Psmc2 (26S proteasome regulatory subunit 7), Rattus norvegicus

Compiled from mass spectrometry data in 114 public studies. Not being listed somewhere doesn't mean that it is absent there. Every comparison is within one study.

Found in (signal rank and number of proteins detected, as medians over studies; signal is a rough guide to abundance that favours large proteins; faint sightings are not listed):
primitive heart tube; #210 of 7100 (1 study)
heart primordium; #230 of 7200 (1 study)
neurointermediate lobe of pituitary; #250 of 7400 (2 studies, 200 to 300)
spermatocytes; #210 of 4300 (1 study)
spermatids; #230 of 4200 (1 study)
Sertoli cells; #270 of 4400 (1 study)
NR8383 macrophages; #160 of 1300 (1 study)
cortical neurons; #260 of 3300 (2 studies, 240 to 280)
oligodendrocyte precursor cells; #270 of 3400 (1 study)
INS-1 832/13 cells; #280 of 3200 (1 study)
INS-1 cells; #360 of 5000 (1 study)
INS-1E cells; #430 of 6300 (2 studies, 200 to 660)
prostate; #340 of 3900 (1 study)
right atrium; #460 of 5700 (1 study)
left atrium; #490 of 5600 (1 study)
NR8383 cells; #390 of 3700 (2 studies, 170 to 610)
astrocytes; #390 of 3700 (1 study)
cardiomyocyte-neuron co-culture; #330 of 2500 (1 study)
PC12 cells; #400 of 3600 (3 studies, 250 to 560)
left ventricle; #520 of 5400 (1 study)
nucleus accumbens; #560 of 5900 (2 studies, 480 to 640)
RCS cells; #450 of 3400 (1 study)
cardiomyocytes; #460 of 3500 (4 studies, 280 to 880)
right ventricle; #600 of 5300 (1 study)
cardiac fibroblasts; #460 of 2800 (1 study)
cultured neuronal cells; #720 of 6300 (1 study)
thymus; #570 of 3800 (1 study)
heart ventricle; #430 of 2100 (1 study)
medial prefrontal cortex; #670 of 4500 (1 study)
testis; #580 of 3000 (4 studies, 520 to 670)
bone marrow mesenchymal stromal cells; #920 of 7300 (1 study)
frontal cortex; #810 of 5800 (2 studies, 740 to 880)
spinal cord; #800 of 5500 (4 studies, 290 to 1200)
lateral septum; #690 of 3800 (1 study)
R28 cells; #740 of 4200 (1 study)
trigeminal ganglion; #800 of 4800 (1 study)
C6 cells; #380 of 1100 (2 studies, 220 to 540)
lung; #840 of 5100 (3 studies, 800 to 1200)
heart left ventricle; #690 of 3300 (4 studies, 250 to 1100)
medial amygdala; #810 of 4500 (1 study)
kidney tubules; #950 of 5900 (1 study)
skeletal muscle; #630 of 2600 (2 studies, 620 to 650)
spleen; #640 of 2600 (1 study)
ependymal cells; #440 of 1100 (1 study)
cerebellum molecular layer; #940 of 5100 (1 study)
liver microtissues; #390 of 880 (1 study)
hippocampus; #860 of 4200 (10 studies, middle half 620 to 980)
atrial cardiomyocytes; #880 of 4400 (1 study)
submandibular gland; #920 of 4700 (1 study)
glomerulus; #1100 of 6200 (1 study)
liver; #800 of 3000 (14 studies, middle half 710 to 950)
cerebellar white matter; #1000 of 4900 (1 study)
heart; #850 of 3100 (12 studies, middle half 780 to 970)
cerebrospinal fluid; #500 of 990 (1 study)
kidney; #1000 of 4000 (6 studies, 820 to 1200)
plantaris muscle; #550 of 1100 (1 study)
cerebral cortex; #1000 of 3900 (1 study)
ovary; #830 of 2400 (1 study)
brain; #1000 of 3200 (9 studies, middle half 710 to 1200)
neocortex; #1000 of 3300 (1 study)
skin; #520 of 780 (1 study)
muscle; #730 of 1400 (1 study)
bronchoalveolar lavage fluid; #660 of 1100 (1 study)
primary hepatocytes; #940 of 2200 (1 study)
spinal dorsal horn; #880 of 1700 (1 study)
blood; #820 of 1400 (1 study)
colon; #980 of 1800 (1 study)
biotube graft; #1000 of 1600 (1 study)
visual cortex; #1100 of 1900 (1 study)
cochlea; #1400 of 2000 (1 study)

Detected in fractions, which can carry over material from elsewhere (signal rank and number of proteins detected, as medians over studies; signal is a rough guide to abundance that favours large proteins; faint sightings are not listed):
brain, synaptic vesicles; #150 of 3200 (1 study)
INS-1E cells, cytoplasm; #400 of 6800 (1 study)
PC12 cells, culture medium; #380 of 1900 (1 study)
L6 myoblasts, membranes; #680 of 6200 (1 study)
liver, microsomes; #700 of 5400 (1 study)
INS-1E cells, membranes; #1100 of 9300 (1 study)
frontal cortex, synaptosomes; #930 of 6700 (1 study)
hippocampus, synaptoneurosomes; #1100 of 3800 (1 study)

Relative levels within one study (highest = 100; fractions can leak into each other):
fractions of INS-1E cells: cytoplasm 100, whole 42, membranes 22, nucleus 6

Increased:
membrane-enriched fraction of rat L6 myoblast cell line differentiated into myotubes; 7-day myotubes vs undifferentiated myoblasts: 1.5x (n=3)

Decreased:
liver of male Sprague-Dawley rats; pork protein diet vs casein diet: 1.6x (n=10)

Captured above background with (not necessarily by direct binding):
anti-AKAP2 immunoprecipitations from primary rat cardiac fibroblasts; AKAP2 immunoprecipitation vs control IgG: quantified only in AKAP2 IP (n=3)
streptavidin pull-downs from adult rat cardiomyocytes expressing Cavβ2b-V5-APEX2, treated with biotin-phenol; biotinylated (+H2O2) vs non-activated (-H2O2) Cavβ2b-APEX2 pull-down: quantified only in with H2O2 (n=3)
RFP-Trap pull-downs from neonatal rat ventricular myocytes; PDE2A2-mCherry pull-down vs mCherry alone: 4.5x (n=3)
RFP-Trap pull-downs from neonatal rat ventricular myocytes; PDE3A1-mCherry pull-down vs mCherry alone: 48x (n=3)
RFP-Trap pull-downs from neonatal rat ventricular myocytes; PDE3A2-mCherry pull-down vs mCherry alone: 4.2x (n=3)

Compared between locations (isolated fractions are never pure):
Rattus norvegicus brain; synaptic vesicle fraction vs synaptosome fraction: 1.8x higher (n=3)
Rattus norvegicus INS-1E cells; cytoplasm vs total lysate: 1.8x higher (n=3)
Rattus norvegicus INS-1E cells; membrane fraction vs total lysate: 2.2x lower (n=3)
Rattus norvegicus INS-1E cells; nucleus vs total lysate: 7.4x lower (n=3)
Rattus norvegicus; testis vs kidney: 1.6x higher (n=4)